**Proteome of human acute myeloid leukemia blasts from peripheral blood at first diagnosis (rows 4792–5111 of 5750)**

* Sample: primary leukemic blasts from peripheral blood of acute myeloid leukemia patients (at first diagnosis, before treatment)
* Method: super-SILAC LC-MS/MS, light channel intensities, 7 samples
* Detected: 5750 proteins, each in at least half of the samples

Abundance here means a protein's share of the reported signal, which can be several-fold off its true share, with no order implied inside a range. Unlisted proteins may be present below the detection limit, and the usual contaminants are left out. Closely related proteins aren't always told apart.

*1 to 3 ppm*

| symbol | protein name |
| --- | --- |
| ABRAXAS1 | BRCA1-A complex subunit Abraxas 1 |
| ACTR8 | Actin-related protein 8 |
| ADCY7 | Adenylate cyclase type 7 |
| ADI1 | Acireductone dioxygenase |
| ADPRH | ADP-ribosylhydrolase ARH1 |
| ALG3 | Dol-P-Man:Man(5)GlcNAc(2)-PP-Dol alpha-1,3-mannosyltransferase |
| APOBEC3B/APOBEC3D | DNA dC->dU-editing enzyme APOBEC-3B |
| APOL2 | Apolipoprotein L2 |
| ARFGEF2 | Brefeldin A-inhibited guanine nucleotide-exchange protein 2 |
| ARID4B | AT-rich interactive domain-containing protein 4B |
| ARL2BP | ADP-ribosylation factor-like protein 2-binding protein |
| ARNT | Aryl hydrocarbon receptor nuclear translocator |
| ATAD2B | ATPase family AAA domain-containing protein 2B |
| ATG9A | Autophagy-related protein 9A |
| ATOX1 | Copper transport protein ATOX1 |
| ATP11A | Phospholipid-transporting ATPase IH |
| AVEN | Cell death regulator Aven |
| AVL9 | Late secretory pathway protein AVL9 homolog |
| B3GALT6 | Beta-1,3-galactosyltransferase 6 |
| B4GALT1 | Beta-1,4-galactosyltransferase 1 |
| BANP | Protein BANP |
| BCL7B | B-cell CLL/lymphoma 7 protein family member B |
| BICD2 | Protein bicaudal D homolog 2 |
| BLOC1S4 | Biogenesis of lysosome-related organelles complex 1 subunit 4 |
| BMP2K | BMP-2-inducible protein kinase |
| BRCA1 | Breast cancer type 1 susceptibility protein |
| BTD | Biotinidase |
| C12orf57 | Protein C10 |
| C15orf40 | UPF0235 protein C15orf40 |
| C1orf50 | Uncharacterized protein C1orf50 |
| CBS | Cystathionine beta-synthase |
| CC2D1A | Coiled-coil and C2 domain-containing protein 1A |
| CCDC127 | Coiled-coil domain-containing protein 127 |
| CCDC88B | Coiled-coil domain-containing protein 88B |
| CCDC9 | Coiled-coil domain-containing protein 9 |
| CCPG1 | Cell cycle progression protein 1 |
| CD300LF | CMRF35-like molecule 1 |
| CD55 | Complement decay-accelerating factor |
| CD93 | Complement component C1q receptor |
| CDC123 | Translation initiation factor eIF2 assembly protein |
| CDKAL1 | Threonylcarbamoyladenosine tRNA methylthiotransferase |
| CDKN2C | Cyclin-dependent kinase 4 inhibitor C |
| CEBPA | CCAAT/enhancer-binding protein alpha |
| CEP135 | Centrosomal protein of 135 kDa |
| CERS5 | Ceramide synthase 5 |
| CFHR5 | Complement factor H-related protein 5 |
| CHCHD5 | Coiled-coil-helix-coiled-coil-helix domain-containing protein 5 |
| CHKB | Choline/ethanolamine kinase |
| CHPF2 | Chondroitin sulfate glucuronyltransferase |
| CHUK | Inhibitor of nuclear factor kappa-B kinase subunit alpha |
| CHURC1 | Protein Churchill |
| CMTM5 | CKLF-like MARVEL transmembrane domain-containing protein 5 |
| COA5 | Cytochrome c oxidase assembly factor 5 |
| COL18A1 | Collagen alpha-1(XVIII) chain |
| CP | Ceruloplasmin |
| CPM | Carboxypeptidase M |
| CUL7 | Cullin-7 |
| CXorf38 | Uncharacterized protein CXorf38 |
| CYBA | Cytochrome b-245 light chain |
| D2HGDH | D-2-hydroxyglutarate dehydrogenase, mitochondrial |
| DCP2 | m7GpppN-mRNA hydrolase |
| DEPTOR | DEP domain-containing mTOR-interacting protein |
| DFFB | DNA fragmentation factor subunit beta |
| DGAT1 | Diacylglycerol O-acyltransferase 1 |
| DHRS11 | Dehydrogenase/reductase SDR family member 11 |
| DHX35 | Probable ATP-dependent RNA helicase DHX35 |
| DMTN | Dematin |
| DNAJC16 | DnaJ homolog subfamily C member 16 |
| DOCK7 | Dedicator of cytokinesis protein 7 |
| DOHH | Deoxyhypusine hydroxylase |
| DUS1L | tRNA-dihydrouridine(16/17) synthase [NAD(P)(+)]-like |
| DUSP12 | Dual specificity protein phosphatase 12 |
| DYM | Dymeclin |
| DYNLT3 | Dynein light chain Tctex-type 3 |
| EGLN1 | Egl nine homolog 1 |
| EMSY | BRCA2-interacting transcriptional repressor EMSY |
| ENOSF1 | Mitochondrial enolase superfamily member 1 |
| ERAL1 | GTPase Era, mitochondrial |
| ERC1 | ELKS/Rab6-interacting/CAST family member 1 |
| ESAM | Endothelial cell-selective adhesion molecule |
| FAM210A | Protein FAM210A |
| FAM234A | Protein FAM234A |
| FASTKD1 | FAST kinase domain-containing protein 1, mitochondrial |
| FBXO4 | F-box only protein 4 |
| FDX2 | Ferredoxin-2, mitochondrial |
| FNDC3B | Fibronectin type III domain-containing protein 3B |
| FUNDC1 | FUN14 domain-containing protein 1 |
| FUNDC2 | FUN14 domain-containing protein 2 |
| GAS2L1 | GAS2-like protein 1 |
| GATC | Glutamyl-tRNA(Gln) amidotransferase subunit C, mitochondrial |
| GGACT | Gamma-glutamylaminecyclotransferase |
| GGPS1 | Geranylgeranyl pyrophosphate synthase |
| GIMAP5 | GTPase IMAP family member 5 |
| GK2 | Glycerol kinase 2 |
| GLMP | Glycosylated lysosomal membrane protein |
| GNE | Bifunctional UDP-N-acetylglucosamine 2-epimerase/N-acetylmannosamine kinase |
| GNG7 | Guanine nucleotide-binding protein G(I)/G(S)/G(O) subunit gamma-7 |
| GPATCH4 | G patch domain-containing protein 4 |
| GPN1 | GPN-loop GTPase 1 |
| GPS2 | G protein pathway suppressor 2 |
| HECTD1 | E3 ubiquitin-protein ligase HECTD1 |
| HELLS | Lymphoid-specific helicase |
| HEMGN | Hemogen |
| HIKESHI | Protein Hikeshi |
| HPDL | 4-hydroxyphenylpyruvate dioxygenase-like protein |
| HSBP1 | Heat shock factor-binding protein 1 |
| HSH2D | Hematopoietic SH2 domain-containing protein |
| ICAM1 | Intercellular adhesion molecule 1 |
| ICMT | Protein-S-isoprenylcysteine O-methyltransferase |
| IFT27 | Intraflagellar transport protein 27 homolog |
| IGFBP4 | Insulin-like growth factor-binding protein 4 |
| INCENP | Inner centromere protein |
| INO80 | Chromatin-remodeling ATPase INO80 |
| INPP4A | Inositol polyphosphate-4-phosphatase type I A |
| INPP5B | Type II inositol 1,4,5-trisphosphate 5-phosphatase |
| IRF8 | Interferon regulatory factor 8 |
| ITCH | E3 ubiquitin-protein ligase Itchy homolog |
| JADE2 | E3 ubiquitin-protein ligase Jade-2 |
| KIAA0825 | Uncharacterized protein KIAA0825 |
| KIF11 | Kinesin-like protein KIF11 |
| KIF13B | Kinesin-like protein KIF13B |
| KIF4A | Chromosome-associated kinesin KIF4A |
| KIFBP | KIF-binding protein |
| KLC4 | Kinesin light chain 4 |
| KLF13 | Krueppel-like factor 13 |
| KLHL36 | Kelch-like protein 36 |
| KMT2D | Histone-lysine N-methyltransferase 2D |
| KNOP1 | Lysine-rich nucleolar protein 1 |
| LPIN1 | Phosphatidate phosphatase LPIN1 |
| LRIF1 | Ligand-dependent nuclear receptor-interacting factor 1 |
| LRRC8A | Volume-regulated anion channel subunit LRRC8A |
| LTN1 | E3 ubiquitin-protein ligase listerin |
| LUZP1 | Leucine zipper protein 1 |
| MACO1 | Macoilin |
| MAD2L1BP | MAD2L1-binding protein |
| MALSU1 | Mitochondrial assembly of ribosomal large subunit protein 1 |
| MAP2K7 | Dual specificity mitogen-activated protein kinase kinase 7 |
| MAP3K20 | Mitogen-activated protein kinase kinase kinase 20 |
| MARCKS | Myristoylated alanine-rich C-kinase substrate |
| MARF1 | Meiosis regulator and mRNA stability factor 1 |
| MAST3 | Microtubule-associated serine/threonine-protein kinase 3 |
| MAU2 | MAU2 chromatid cohesion factor homolog |
| MCRS1 | Microspherule protein 1 |
| MCUR1 | Mitochondrial calcium uniporter regulator 1 |
| MED27 | Mediator of RNA polymerase II transcription subunit 27 |
| MED30 | Mediator of RNA polymerase II transcription subunit 30 |
| MEIS1/MEIS2 | Homeobox protein Meis1 |
| METTL26 | Methyltransferase-like 26 |
| METTL9 | Protein-L-histidine N-pros-methyltransferase |
| MGA | MAX gene-associated protein |
| MGAM | Maltase-glucoamylase |
| MIF4GD | MIF4G domain-containing protein |
| MINPP1 | Multiple inositol polyphosphate phosphatase 1 |
| MLXIP | MLX-interacting protein |
| MMGT1 | ER membrane protein complex subunit 5 |
| MMS22L | Protein MMS22-like |
| MRPL30 | Large ribosomal subunit protein uL30m |
| MSL3 | MSL complex subunit 3 |
| MTFP1 | Mitochondrial fission process protein 1 |
| MTG1 | Mitochondrial ribosome-associated GTPase 1 |
| MTMR6 | Phosphatidylinositol-3,5-bisphosphate 3-phosphatase MTMR6 |
| MVB12A | Multivesicular body subunit 12A |
| MVK | Mevalonate kinase |
| MZT1 | Mitotic-spindle organizing protein 1 |
| NAA20 | N-alpha-acetyltransferase 20 |
| NAT1 | Arylamine N-acetyltransferase 1 |
| NCOA3 | Nuclear receptor coactivator 3 |
| NCOA6 | Nuclear receptor coactivator 6 |
| NDUFAF6 | NADH dehydrogenase (ubiquinone) complex I, assembly factor 6 |
| NFKBIB | NF-kappa-B inhibitor beta |
| NOP53 | Ribosome biogenesis protein NOP53 |
| NT5DC2 | 5'-nucleotidase domain-containing protein 2 |
| NUB1 | NEDD8 ultimate buster 1 |
| NUBPL | Iron-sulfur cluster transfer protein NUBPL |
| OARD1 | ADP-ribose glycohydrolase OARD1 |
| OAS2 | 2'-5'-oligoadenylate synthase 2 |
| OPLAH | 5-oxoprolinase |
| OPTN | Optineurin |
| OSBPL11 | Oxysterol-binding protein-related protein 11 |
| OSBPL3 | Oxysterol-binding protein-related protein 3 |
| PALM2AKAP2 | PALM2-AKAP2 fusion protein |
| PAN2 | PAN2-PAN3 deadenylation complex catalytic subunit PAN2 |
| PATZ1 | POZ-, AT hook-, and zinc finger-containing protein 1 |
| PCBD1 | Pterin-4-alpha-carbinolamine dehydratase |
| PCGF1 | Polycomb group RING finger protein 1 |
| PCGF6 | Polycomb group RING finger protein 6 |
| PDF | Peptide deformylase, mitochondrial |
| PDZD8 | PDZ domain-containing protein 8 |
| PGM2L1 | Glucose 1,6-bisphosphate synthase |
| PGM3 | Phosphoacetylglucosamine mutase |
| PHF8 | Histone lysine demethylase PHF8 |
| PHKA2 | Phosphorylase b kinase regulatory subunit alpha, liver isoform |
| PI4KB | Phosphatidylinositol 4-kinase beta |
| PLA2G15 | Lysosomal phospholipase A and acyltransferase |
| PLCB3 | 1-phosphatidylinositol 4,5-bisphosphate phosphodiesterase beta-3 |
| POMK | Protein O-mannose kinase |
| PPCDC | Phosphopantothenoylcysteine decarboxylase |
| PPM1H | Protein phosphatase 1H |
| PPP1R12C | Protein phosphatase 1 regulatory subunit 12C |
| PPP4R1 | Serine/threonine-protein phosphatase 4 regulatory subunit 1 |
| PRKRIP1 | PRKR-interacting protein 1 |
| PRUNE1 | Exopolyphosphatase PRUNE1 |
| PRXL2A | Peroxiredoxin-like 2A |
| PSEN1 | Presenilin-1 |
| PSMG2 | Proteasome assembly chaperone 2 |
| PTGR1 | Prostaglandin reductase 1 |
| PTPRF | Receptor-type tyrosine-protein phosphatase F |
| PUDP | Pseudouridine-5'-phosphatase |
| PWWP2A | PWWP domain-containing protein 2A |
| PXN | Paxillin |
| PYCR1 | Pyrroline-5-carboxylate reductase 1, mitochondrial |
| QRSL1 | Glutamyl-tRNA(Gln) amidotransferase subunit A, mitochondrial |
| RABEP2 | Rab GTPase-binding effector protein 2 |
| RABGEF1 | Rab5 GDP/GTP exchange factor |
| RABGGTB | Geranylgeranyl transferase type-2 subunit beta |
| RABIF | Guanine nucleotide exchange factor MSS4 |
| RALGAPB | Ral GTPase-activating protein subunit beta |
| RANBP10 | Ran-binding protein 10 |
| RASAL2 | Ras GTPase-activating protein nGAP |
| RASSF5 | Ras association domain-containing protein 5 |
| RBFA | Putative ribosome-binding factor A, mitochondrial |
| RBMX2 | RNA-binding motif protein, X-linked 2 |
| REL | Proto-oncogene c-Rel |
| RELCH | RAB11-binding protein RELCH |
| RIOK2 | Serine/threonine-protein kinase RIO2 |
| RIPK1 | Receptor-interacting serine/threonine-protein kinase 1 |
| RLIG1 | RNA ligase 1 |
| RNASEL | 2-5A-dependent ribonuclease |
| RNF113A | E3 ubiquitin-protein ligase RNF113A |
| RNF123 | E3 ubiquitin-protein ligase RNF123 |
| RNF13 | E3 ubiquitin-protein ligase RNF13 |
| RNF214 | RING finger protein 214 |
| RNF220 | E3 ubiquitin-protein ligase RNF220 |
| RNF31 | E3 ubiquitin-protein ligase RNF31 |
| RRM2B | Ribonucleoside-diphosphate reductase subunit M2 B |
| RUNX3 | Runt-related transcription factor 3 |
| RXRA/RXRG | Retinoic acid receptor RXR-alpha |
| SCAI | Protein SCAI |
| SCAMP4 | Secretory carrier-associated membrane protein 4 |
| SCO2 | Protein SCO2 homolog, mitochondrial |
| SDF4 | 45 kDa calcium-binding protein |
| SEC22A | Vesicle-trafficking protein SEC22a |
| SERF2 | Small EDRK-rich factor 2 |
| SETD1B | Histone-lysine N-methyltransferase SETD1B |
| SETD2 | Histone-lysine N-methyltransferase SETD2 |
| SHPK | Sedoheptulokinase |
| SIN3B | Paired amphipathic helix protein Sin3b |
| SINHCAF | SIN3-HDAC complex-associated factor |
| SIRT2 | NAD-dependent protein deacetylase sirtuin-2 |
| SLC1A4 | Neutral amino acid transporter A |
| SLC30A1 | Proton-coupled zinc antiporter SLC30A1 |
| SLC30A9 | Proton-coupled zinc antiporter SLC30A9, mitochondrial |
| SLC35A1 | CMP-sialic acid transporter |
| SMCR8 | Guanine nucleotide exchange protein SMCR8 |
| SNIP1 | Smad nuclear-interacting protein 1 |
| SNRNP35 | U11/U12 small nuclear ribonucleoprotein 35 kDa protein |
| SNX20 | Sorting nexin-20 |
| SPINK2 | Serine protease inhibitor Kazal-type 2 |
| SPOUT1 | 28S rRNA (uridine-N(3))-methyltransferase |
| SQLE | Squalene monooxygenase |
| SSBP2 | Single-stranded DNA-binding protein 2 |
| STARD3 | StAR-related lipid transfer protein 3 |
| STARD7 | StAR-related lipid transfer protein 7, mitochondrial |
| STK38L | Serine/threonine-protein kinase 38-like |
| STX3 | Syntaxin-3 |
| SUPT4H1 | Transcription elongation factor SPT4 |
| TAF5L | TAF5-like RNA polymerase II p300/CBP-associated factor-associated factor 65 kDa subunit 5L |
| TAF8 | Transcription initiation factor TFIID subunit 8 |
| TARS3 | Threonine--tRNA ligase 2, cytoplasmic |
| TBC1D10B | TBC1 domain family member 10B |
| TBC1D4 | TBC1 domain family member 4 |
| TBCEL | Tubulin-specific chaperone cofactor E-like protein |
| TCF3 | Transcription factor E2-alpha |
| TENT2 | Poly(A) RNA polymerase GLD2 |
| TIMM10B | Mitochondrial import inner membrane translocase subunit Tim10 B |
| TIMP2 | Metalloproteinase inhibitor 2 |
| TK2 | Thymidine kinase 2, mitochondrial |
| TLK2 | Serine/threonine-protein kinase tousled-like 2 |
| TMEM106B | Transmembrane protein 106B |
| TMEM160 | Transmembrane protein 160 |
| TMEM164 | Transmembrane protein 164 |
| TMEM259 | Membralin |
| TMEM35B | Transmembrane protein 35B |
| TMEM41A | Transmembrane protein 41A |
| TNFAIP2 | Tumor necrosis factor alpha-induced protein 2 |
| TNRC18 | Trinucleotide repeat-containing gene 18 protein |
| TOR2A | Torsin-2A |
| TPST2 | Protein-tyrosine sulfotransferase 2 |
| TRANK1 | TPR and ankyrin repeat-containing protein 1 |
| TSEN34 | tRNA-splicing endonuclease subunit Sen34 |
| TSPAN14 | Tetraspanin-14 |
| TSPAN32 | Tetraspanin-32 |
| TSSC4 | U5 small nuclear ribonucleoprotein TSSC4 |
| TUT1 | Speckle targeted PIP5K1A-regulated poly(A) polymerase |
| TUT7 | Terminal uridylyltransferase 7 |
| UBE2D1/UBE2D4 | Ubiquitin-conjugating enzyme E2 D1 |
| UBE2F | NEDD8-conjugating enzyme UBE2F |
| UBR1 | E3 ubiquitin-protein ligase UBR1 |
| UBR2 | E3 ubiquitin-protein ligase UBR2 |
| USP34 | Ubiquitin carboxyl-terminal hydrolase 34 |
| UTP25 | U3 small nucleolar RNA-associated protein 25 homolog |
| VPS37A | Vacuolar protein sorting-associated protein 37A |
| VRK2 | Serine/threonine-protein kinase VRK2 |
| WDFY3 | WD repeat and FYVE domain-containing protein 3 |
| WDR13 | WD repeat-containing protein 13 |
| WDR59 | GATOR2 complex protein WDR59 |
| YEATS2 | YEATS domain-containing protein 2 |
| YIPF2 | Protein YIPF2 |
| YIPF5 | Protein YIPF5 |
| YPEL5 | Protein yippee-like 5 |
| YY2 | Transcription factor YY2 |
| ZBTB33 | Transcriptional regulator Kaiso |
| ZBTB7B | Zinc finger and BTB domain-containing protein 7B |
| ZDHHC20 | Palmitoyltransferase ZDHHC20 |
| ZDHHC3 | Palmitoyltransferase ZDHHC3 |
| ZFC3H1 | Zinc finger C3H1 domain-containing protein |
| ZMYND11 | Zinc finger MYND domain-containing protein 11 |
| ZNF24 | Zinc finger protein 24 |
| ZNF451 | E3 SUMO-protein ligase ZNF451 |
| ZNF629 | Zinc finger protein 629 |